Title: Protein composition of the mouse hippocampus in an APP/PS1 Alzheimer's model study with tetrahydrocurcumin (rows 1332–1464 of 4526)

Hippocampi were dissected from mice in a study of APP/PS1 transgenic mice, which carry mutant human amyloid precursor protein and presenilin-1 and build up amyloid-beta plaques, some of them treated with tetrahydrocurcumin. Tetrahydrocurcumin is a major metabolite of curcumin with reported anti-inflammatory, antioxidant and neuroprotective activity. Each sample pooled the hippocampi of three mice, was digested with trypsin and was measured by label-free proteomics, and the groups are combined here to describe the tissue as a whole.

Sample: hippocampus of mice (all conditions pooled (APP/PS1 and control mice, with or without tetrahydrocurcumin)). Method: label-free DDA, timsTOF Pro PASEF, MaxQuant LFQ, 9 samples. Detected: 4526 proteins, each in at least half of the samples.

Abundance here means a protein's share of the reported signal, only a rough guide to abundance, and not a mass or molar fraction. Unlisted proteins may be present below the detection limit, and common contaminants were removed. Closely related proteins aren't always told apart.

{"Gene name": "Calb2", "Accession": "Q08331", "Description": "Calretinin", "Share (ppm)": 150, "Detected in": "9/9"}
{"Gene name": "Eif4g3", "Accession": "Q80XI3", "Description": "Eukaryotic translation initiation factor 4 gamma 3", "Share (ppm)": 150, "Detected in": "9/9"}
{"Gene name": "Trim9", "Accession": "Q8C7M3", "Description": "E3 ubiquitin-protein ligase TRIM9", "Share (ppm)": 150, "Detected in": "9/9"}
{"Gene name": "Eif3b", "Accession": "Q8JZQ9", "Description": "Eukaryotic translation initiation factor 3 subunit B", "Share (ppm)": 150, "Detected in": "9/9"}
{"Gene name": "Scamp1", "Accession": "Q8K021", "Description": "Secretory carrier-associated membrane protein 1", "Share (ppm)": 150, "Detected in": "9/9"}
{"Gene name": "Agrn", "Accession": "A2ASQ1", "Description": "Agrin", "Share (ppm)": 150, "Detected in": "9/9"}
{"Gene name": "Ube2k", "Accession": "P61087", "Description": "Ubiquitin-conjugating enzyme E2 K", "Share (ppm)": 150, "Detected in": "9/9"}
{"Gene name": "Gaa", "Accession": "P70699", "Description": "Lysosomal alpha-glucosidase", "Share (ppm)": 150, "Detected in": "9/9"}
{"Gene name": "Vat1l", "Accession": "Q80TB8", "Description": "Synaptic vesicle membrane protein VAT-1 homolog-like", "Share (ppm)": 150, "Detected in": "9/9"}
{"Gene name": "Abcd2", "Accession": "Q61285", "Description": "ATP-binding cassette sub-family D member 2", "Share (ppm)": 150, "Detected in": "9/9"}
{"Gene name": "Cbr3", "Accession": "Q8K354", "Description": "Carbonyl reductase [NADPH] 3", "Share (ppm)": 150, "Detected in": "9/9"}
{"Gene name": "Ruvbl1", "Accession": "P60122", "Description": "RuvB-like 1", "Share (ppm)": 150, "Detected in": "9/9"}
{"Gene name": "Ppp6r2", "Accession": "Q8R3Q2", "Description": "Serine/threonine-protein phosphatase 6 regulatory subunit 2", "Share (ppm)": 150, "Detected in": "9/9"}
{"Gene name": "Nae1", "Accession": "Q8VBW6", "Description": "NEDD8-activating enzyme E1 regulatory subunit", "Share (ppm)": 150, "Detected in": "9/9"}
{"Gene name": "Pmm1", "Accession": "O35621", "Description": "Phosphomannomutase 1", "Share (ppm)": 150, "Detected in": "9/9"}
{"Gene name": "Shroom2", "Accession": "A2ALU4", "Description": "Protein Shroom2", "Share (ppm)": 150, "Detected in": "9/9"}
{"Gene name": "Cep170b", "Accession": "Q80U49", "Description": "Centrosomal protein of 170 kDa protein B", "Share (ppm)": 150, "Detected in": "9/9"}
{"Gene name": "Psmb6", "Accession": "Q60692", "Description": "Proteasome subunit beta type-6", "Share (ppm)": 150, "Detected in": "9/9"}
{"Gene name": "Eif2s2", "Accession": "Q99L45", "Description": "Eukaryotic translation initiation factor 2 subunit 2", "Share (ppm)": 150, "Detected in": "9/9"}
{"Gene name": "Hsbp1", "Accession": "Q9CQZ1", "Description": "Heat shock factor-binding protein 1", "Share (ppm)": 150, "Detected in": "9/9"}
{"Gene name": "Rpl9", "Accession": "P51410", "Description": "Large ribosomal subunit protein uL6", "Share (ppm)": 150, "Detected in": "9/9"}
{"Gene name": "Acsl3", "Accession": "Q9CZW4", "Description": "Fatty acid CoA ligase Acsl3", "Share (ppm)": 150, "Detected in": "9/9"}
{"Gene name": "Grk2", "Accession": "Q99MK8", "Description": "Beta-adrenergic receptor kinase 1", "Share (ppm)": 150, "Detected in": "9/9"}
{"Gene name": "Crkl", "Accession": "P47941", "Description": "Crk-like protein", "Share (ppm)": 150, "Detected in": "9/9"}
{"Gene name": "Cryl1", "Accession": "Q99KP3", "Description": "Lambda-crystallin homolog", "Share (ppm)": 150, "Detected in": "9/9"}
{"Gene name": "Naa16", "Accession": "Q9DBB4", "Description": "N-alpha-acetyltransferase 16, NatA auxiliary subunit", "Share (ppm)": 150, "Detected in": "9/9"}
{"Gene name": "Ciapin1", "Accession": "Q8WTY4", "Description": "Anamorsin", "Share (ppm)": 150, "Detected in": "9/9"}
{"Gene name": "Abce1", "Accession": "P61222", "Description": "ATP-binding cassette sub-family E member 1", "Share (ppm)": 150, "Detected in": "9/9"}
{"Gene name": "Gatd1", "Accession": "Q8BFQ8", "Description": "Glutamine amidotransferase-like class 1 domain-containing protein 1", "Share (ppm)": 150, "Detected in": "9/9"}
{"Gene name": "Exoc7", "Accession": "O35250", "Description": "Exocyst complex component 7", "Share (ppm)": 150, "Detected in": "9/9"}
{"Gene name": "Psd", "Accession": "Q5DTT2", "Description": "PH and SEC7 domain-containing protein 1", "Share (ppm)": 150, "Detected in": "9/9"}
{"Gene name": "Adam23", "Accession": "Q9R1V7", "Description": "Disintegrin and metalloproteinase domain-containing protein 23", "Share (ppm)": 150, "Detected in": "9/9"}
{"Gene name": "Usp15", "Accession": "Q8R5H1", "Description": "Ubiquitin carboxyl-terminal hydrolase 15", "Share (ppm)": 150, "Detected in": "9/9"}
{"Gene name": "Sort1", "Accession": "Q6PHU5", "Description": "Sortilin", "Share (ppm)": 150, "Detected in": "9/9"}
{"Gene name": "Pcsk1n", "Accession": "Q9QXV0", "Description": "ProSAAS", "Share (ppm)": 150, "Detected in": "9/9"}
{"Gene name": "Isyna1", "Accession": "Q9JHU9", "Description": "Inositol-3-phosphate synthase 1", "Share (ppm)": 150, "Detected in": "9/9"}
{"Gene name": "Syt7", "Accession": "Q9R0N7", "Description": "Synaptotagmin-7", "Share (ppm)": 150, "Detected in": "9/9"}
{"Gene name": "Tiam1", "Accession": "Q60610", "Description": "Rho guanine nucleotide exchange factor TIAM1", "Share (ppm)": 150, "Detected in": "9/9"}
{"Gene name": "Kcnd2", "Accession": "Q9Z0V2", "Description": "A-type voltage-gated potassium channel KCND2", "Share (ppm)": 150, "Detected in": "9/9"}
{"Gene name": "Ociad2", "Accession": "Q9D8W7", "Description": "OCIA domain-containing protein 2", "Share (ppm)": 150, "Detected in": "9/9"}
{"Gene name": "Psip1", "Accession": "Q99JF8", "Description": "PC4 and SFRS1-interacting protein", "Share (ppm)": 150, "Detected in": "9/9"}
{"Gene name": "Clu", "Accession": "Q06890", "Description": "Clusterin", "Share (ppm)": 150, "Detected in": "9/9"}
{"Gene name": "Cacybp", "Accession": "Q9CXW3", "Description": "Calcyclin-binding protein", "Share (ppm)": 150, "Detected in": "9/9"}
{"Gene name": "Shisa6", "Accession": "Q3UH99", "Description": "Protein shisa-6", "Share (ppm)": 150, "Detected in": "9/9"}
{"Gene name": "Gabrb3", "Accession": "P63080", "Description": "Gamma-aminobutyric acid receptor subunit beta-3", "Share (ppm)": 150, "Detected in": "9/9"}
{"Gene name": "Dnaja3", "Accession": "Q99M87", "Description": "DnaJ homolog subfamily A member 3, mitochondrial", "Share (ppm)": 150, "Detected in": "9/9"}
{"Gene name": "Grm7", "Accession": "Q68ED2", "Description": "Metabotropic glutamate receptor 7", "Share (ppm)": 150, "Detected in": "9/9"}
{"Gene name": "Gldc", "Accession": "Q91W43", "Description": "Glycine dehydrogenase (decarboxylating), mitochondrial", "Share (ppm)": 150, "Detected in": "9/9"}
{"Gene name": "Hebp1", "Accession": "Q9R257", "Description": "Heme-binding protein 1", "Share (ppm)": 150, "Detected in": "9/9"}
{"Gene name": "Dbt", "Accession": "P53395", "Description": "Lipoamide acyltransferase component of branched-chain alpha-keto acid dehydrogenase complex, mitochondrial", "Share (ppm)": 150, "Detected in": "9/9"}
{"Gene name": "Hpcal1", "Accession": "P62748", "Description": "Hippocalcin-like protein 1", "Share (ppm)": 150, "Detected in": "9/9"}
{"Gene name": "Dnajc11", "Accession": "Q5U458", "Description": "DnaJ homolog subfamily C member 11", "Share (ppm)": 150, "Detected in": "9/9"}
{"Gene name": "Magi2", "Accession": "Q9WVQ1", "Description": "Membrane-associated guanylate kinase, WW and PDZ domain-containing protein 2", "Share (ppm)": 150, "Detected in": "9/9"}
{"Gene name": "Eif3d", "Accession": "O70194", "Description": "Eukaryotic translation initiation factor 3 subunit D", "Share (ppm)": 150, "Detected in": "9/9"}
{"Gene name": "Ablim1", "Accession": "Q8K4G5", "Description": "Actin-binding LIM protein 1", "Share (ppm)": 150, "Detected in": "9/9"}
{"Gene name": "Kifbp", "Accession": "Q6ZPU9", "Description": "KIF-binding protein", "Share (ppm)": 150, "Detected in": "9/9"}
{"Gene name": "Tom1", "Accession": "O88746", "Description": "Target of Myb1 membrane trafficking protein", "Share (ppm)": 150, "Detected in": "9/9"}
{"Gene name": "Bcs1l", "Accession": "Q9CZP5", "Description": "Mitochondrial chaperone BCS1", "Share (ppm)": 150, "Detected in": "9/9"}
{"Gene name": "Mecp2", "Accession": "Q9Z2D6", "Description": "Methyl-CpG-binding protein 2", "Share (ppm)": 150, "Detected in": "9/9"}
{"Gene name": "Clpp", "Accession": "O88696", "Description": "ATP-dependent Clp protease proteolytic subunit, mitochondrial", "Share (ppm)": 140, "Detected in": "9/9"}
{"Gene name": "Copb2", "Accession": "O55029", "Description": "Coatomer subunit beta'", "Share (ppm)": 140, "Detected in": "9/9"}
{"Gene name": "Tjp1", "Accession": "P39447", "Description": "Tight junction protein 1", "Share (ppm)": 140, "Detected in": "9/9"}
{"Gene name": "Acaca", "Accession": "Q5SWU9", "Description": "Acetyl-CoA carboxylase 1", "Share (ppm)": 140, "Detected in": "9/9"}
{"Gene name": "Itm2c", "Accession": "Q91VK4", "Description": "Integral membrane protein 2C", "Share (ppm)": 140, "Detected in": "9/9"}
{"Gene name": "Eif4b", "Accession": "Q8BGD9", "Description": "Eukaryotic translation initiation factor 4B", "Share (ppm)": 140, "Detected in": "9/9"}
{"Gene name": "Vps26a", "Accession": "P40336", "Description": "Vacuolar protein sorting-associated protein 26A", "Share (ppm)": 140, "Detected in": "9/9"}
{"Gene name": "Stum", "Accession": "Q0VBF8", "Description": "Protein stum homolog", "Share (ppm)": 140, "Detected in": "9/9"}
{"Gene name": "Gnl1", "Accession": "P36916", "Description": "Guanine nucleotide-binding protein-like 1", "Share (ppm)": 140, "Detected in": "9/9"}
{"Gene name": "Wdfy3", "Accession": "Q6VNB8", "Description": "WD repeat and FYVE domain-containing protein 3", "Share (ppm)": 140, "Detected in": "9/9"}
{"Gene name": "Gcsh", "Accession": "Q91WK5", "Description": "Glycine cleavage system H protein, mitochondrial", "Share (ppm)": 140, "Detected in": "9/9"}
{"Gene name": "Pkp4", "Accession": "Q68FH0", "Description": "Plakophilin-4", "Share (ppm)": 140, "Detected in": "9/9"}
{"Gene name": "Dusp3", "Accession": "Q9D7X3", "Description": "Dual specificity protein phosphatase 3", "Share (ppm)": 140, "Detected in": "9/9"}
{"Gene name": "Gspt1", "Accession": "Q8R050", "Description": "Eukaryotic peptide chain release factor GTP-binding subunit ERF3A", "Share (ppm)": 140, "Detected in": "9/9"}
{"Gene name": "Rps20", "Accession": "P60867", "Description": "Small ribosomal subunit protein uS10", "Share (ppm)": 140, "Detected in": "9/9"}
{"Gene name": "Cacnb1", "Accession": "Q8R3Z5", "Description": "Voltage-dependent L-type calcium channel subunit beta-1", "Share (ppm)": 140, "Detected in": "9/9"}
{"Gene name": "Osbp", "Accession": "Q3B7Z2", "Description": "Oxysterol-binding protein 1", "Share (ppm)": 140, "Detected in": "9/9"}
{"Gene name": "Mtx2", "Accession": "O88441", "Description": "Metaxin-2", "Share (ppm)": 140, "Detected in": "9/9"}
{"Gene name": "Mtcl3", "Accession": "Q6NZL0", "Description": "Microtubule cross-linking factor 3", "Share (ppm)": 140, "Detected in": "9/9"}
{"Gene name": "Rps14", "Accession": "P62264", "Description": "Small ribosomal subunit protein uS11", "Share (ppm)": 140, "Detected in": "9/9"}
{"Gene name": "Slc25a22", "Accession": "Q9D6M3", "Description": "Mitochondrial glutamate carrier 1", "Share (ppm)": 140, "Detected in": "9/9"}
{"Gene name": "Comt", "Accession": "O88587", "Description": "Catechol O-methyltransferase", "Share (ppm)": 140, "Detected in": "9/9"}
{"Gene name": "Txnrd2", "Accession": "Q9JLT4", "Description": "Thioredoxin reductase 2, mitochondrial", "Share (ppm)": 140, "Detected in": "9/9"}
{"Gene name": "Mtatp8", "Accession": "P03930", "Description": "ATP synthase F(0) complex subunit 8", "Share (ppm)": 140, "Detected in": "8/9"}
{"Gene name": "Synpr", "Accession": "Q8BGN8", "Description": "Synaptoporin", "Share (ppm)": 140, "Detected in": "9/9"}
{"Gene name": "Guk1", "Accession": "Q64520", "Description": "Guanylate kinase", "Share (ppm)": 140, "Detected in": "9/9"}
{"Gene name": "Pcyt2", "Accession": "Q922E4", "Description": "Ethanolamine-phosphate cytidylyltransferase", "Share (ppm)": 140, "Detected in": "9/9"}
{"Gene name": "Abhd6", "Accession": "Q8R2Y0", "Description": "Monoacylglycerol lipase ABHD6", "Share (ppm)": 140, "Detected in": "9/9"}
{"Gene name": "Paics", "Accession": "Q9DCL9", "Description": "Bifunctional phosphoribosylaminoimidazole carboxylase/phosphoribosylaminoimidazole succinocarboxamide synthetase", "Share (ppm)": 140, "Detected in": "9/9"}
{"Gene name": "Serpinb1a", "Accession": "Q9D154", "Description": "Leukocyte elastase inhibitor A", "Share (ppm)": 140, "Detected in": "9/9"}
{"Gene name": "Ptges3", "Accession": "Q9R0Q7", "Description": "Prostaglandin E synthase 3", "Share (ppm)": 140, "Detected in": "9/9"}
{"Gene name": "Gabbr1", "Accession": "Q9WV18", "Description": "Gamma-aminobutyric acid type B receptor subunit 1", "Share (ppm)": 140, "Detected in": "9/9"}
{"Gene name": "Sh3bgrl2", "Accession": "Q8BG73", "Description": "SH3 domain-binding glutamic acid-rich-like protein 2", "Share (ppm)": 140, "Detected in": "9/9"}
{"Gene name": "Ppt1", "Accession": "O88531", "Description": "Palmitoyl-protein thioesterase 1", "Share (ppm)": 140, "Detected in": "9/9"}
{"Gene name": "Ntrk2", "Accession": "P15209", "Description": "BDNF/NT-3 growth factors receptor", "Share (ppm)": 140, "Detected in": "9/9"}
{"Gene name": "Bcl2l13", "Accession": "P59017", "Description": "Bcl-2-like protein 13", "Share (ppm)": 140, "Detected in": "9/9"}
{"Gene name": "Arrb1", "Accession": "Q8BWG8", "Description": "Beta-arrestin-1", "Share (ppm)": 140, "Detected in": "9/9"}
{"Gene name": "Nedd4", "Accession": "P46935", "Description": "E3 ubiquitin-protein ligase NEDD4", "Share (ppm)": 140, "Detected in": "9/9"}
{"Gene name": "Txn2", "Accession": "P97493", "Description": "Thioredoxin, mitochondrial", "Share (ppm)": 140, "Detected in": "9/9"}
{"Gene name": "Exoc6b", "Accession": "A6H5Z3", "Description": "Exocyst complex component 6B", "Share (ppm)": 140, "Detected in": "9/9"}
{"Gene name": "Plpp3", "Accession": "Q99JY8", "Description": "Phospholipid phosphatase 3", "Share (ppm)": 140, "Detected in": "9/9"}
{"Gene name": "Brsk2", "Accession": "Q69Z98", "Description": "Serine/threonine-protein kinase BRSK2", "Share (ppm)": 140, "Detected in": "9/9"}
{"Gene name": "Hars1", "Accession": "Q61035", "Description": "Histidine--tRNA ligase, cytoplasmic", "Share (ppm)": 140, "Detected in": "9/9"}
{"Gene name": "Dlst", "Accession": "Q9D2G2", "Description": "Dihydrolipoyllysine-residue succinyltransferase component of 2-oxoglutarate dehydrogenase complex, mitochondrial", "Share (ppm)": 140, "Detected in": "9/9"}
{"Gene name": "Ank1", "Accession": "Q02357", "Description": "Ankyrin-1", "Share (ppm)": 140, "Detected in": "9/9"}
{"Gene name": "Slc1a4", "Accession": "O35874", "Description": "Neutral amino acid transporter A", "Share (ppm)": 140, "Detected in": "9/9"}
{"Gene name": "Psmb5", "Accession": "O55234", "Description": "Proteasome subunit beta type-5", "Share (ppm)": 140, "Detected in": "9/9"}
{"Gene name": "Ddx17", "Accession": "Q501J6", "Description": "Probable ATP-dependent RNA helicase DDX17", "Share (ppm)": 140, "Detected in": "9/9"}
{"Gene name": "Sh3gl1", "Accession": "Q62419", "Description": "Endophilin-A2", "Share (ppm)": 140, "Detected in": "9/9"}
{"Gene name": "Ube3a", "Accession": "O08759", "Description": "Ubiquitin-protein ligase E3A", "Share (ppm)": 140, "Detected in": "9/9"}
{"Gene name": "Pvalb", "Accession": "P32848", "Description": "Parvalbumin alpha", "Share (ppm)": 140, "Detected in": "9/9"}
{"Gene name": "Smap2", "Accession": "Q7TN29", "Description": "Stromal membrane-associated protein 2", "Share (ppm)": 140, "Detected in": "9/9"}
{"Gene name": "Psmd4", "Accession": "O35226", "Description": "26S proteasome non-ATPase regulatory subunit 4", "Share (ppm)": 140, "Detected in": "9/9"}
{"Gene name": "Pik3r4", "Accession": "Q8VD65", "Description": "Phosphoinositide 3-kinase regulatory subunit 4", "Share (ppm)": 140, "Detected in": "9/9"}
{"Gene name": "Cntfr", "Accession": "O88507", "Description": "Ciliary neurotrophic factor receptor subunit alpha", "Share (ppm)": 140, "Detected in": "9/9"}
{"Gene name": "Sf3b1", "Accession": "Q99NB9", "Description": "Splicing factor 3B subunit 1", "Share (ppm)": 140, "Detected in": "9/9"}
{"Gene name": "Tbc1d10b", "Accession": "Q8BHL3", "Description": "TBC1 domain family member 10B", "Share (ppm)": 140, "Detected in": "9/9"}
{"Gene name": "Abcb7", "Accession": "Q61102", "Description": "Iron-sulfur clusters transporter ABCB7, mitochondrial", "Share (ppm)": 140, "Detected in": "9/9"}
{"Gene name": "Ykt6", "Accession": "Q9CQW1", "Description": "Synaptobrevin homolog YKT6", "Share (ppm)": 140, "Detected in": "9/9"}
{"Gene name": "Cops7a", "Accession": "Q9CZ04", "Description": "COP9 signalosome complex subunit 7a", "Share (ppm)": 140, "Detected in": "9/9"}
{"Gene name": "Ctsb", "Accession": "P10605", "Description": "Cathepsin B", "Share (ppm)": 140, "Detected in": "9/9"}
{"Gene name": "Vta1", "Accession": "Q9CR26", "Description": "Vacuolar protein sorting-associated protein VTA1 homolog", "Share (ppm)": 140, "Detected in": "9/9"}
{"Gene name": "Cep170", "Accession": "Q6A065", "Description": "Centrosomal protein of 170 kDa", "Share (ppm)": 140, "Detected in": "9/9"}
{"Gene name": "Ktn1", "Accession": "Q61595", "Description": "Kinectin", "Share (ppm)": 140, "Detected in": "9/9"}
{"Gene name": "Arhgap23", "Accession": "Q69ZH9", "Description": "Rho GTPase-activating protein 23", "Share (ppm)": 140, "Detected in": "9/9"}
{"Gene name": "Cacnb4", "Accession": "Q8R0S4", "Description": "Voltage-dependent L-type calcium channel subunit beta-4", "Share (ppm)": 140, "Detected in": "9/9"}
{"Gene name": "Gng12", "Accession": "Q9DAS9", "Description": "Guanine nucleotide-binding protein G(I)/G(S)/G(O) subunit gamma-12", "Share (ppm)": 140, "Detected in": "9/9"}
{"Gene name": "Blvra", "Accession": "Q9CY64", "Description": "Biliverdin reductase A", "Share (ppm)": 140, "Detected in": "9/9"}
{"Gene name": "Ruvbl2", "Accession": "Q9WTM5", "Description": "RuvB-like 2", "Share (ppm)": 140, "Detected in": "9/9"}
{"Gene name": "Kcna2", "Accession": "P63141", "Description": "Potassium voltage-gated channel subfamily A member 2", "Share (ppm)": 140, "Detected in": "9/9"}
{"Gene name": "Cmas", "Accession": "Q99KK2", "Description": "N-acylneuraminate cytidylyltransferase", "Share (ppm)": 130, "Detected in": "9/9"}
{"Gene name": "Coq9", "Accession": "Q8K1Z0", "Description": "Ubiquinone biosynthesis protein COQ9, mitochondrial", "Share (ppm)": 130, "Detected in": "9/9"}
{"Gene name": "Uba5", "Accession": "Q8VE47", "Description": "Ubiquitin-like modifier-activating enzyme 5", "Share (ppm)": 130, "Detected in": "9/9"}
{"Gene name": "Nif3l1", "Accession": "Q9EQ80", "Description": "NIF3-like protein 1", "Share (ppm)": 130, "Detected in": "9/9"}